Danio rerio si:ch211-186e20.7

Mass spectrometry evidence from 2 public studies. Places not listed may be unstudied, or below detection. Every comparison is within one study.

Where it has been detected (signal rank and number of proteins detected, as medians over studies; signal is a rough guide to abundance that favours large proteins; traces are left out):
  atrium: no. 830 of 5300 (1 study)
  ventricle: no. 1300 of 5000 (1 study)
  liver: no. 2300 of 5200 (1 study)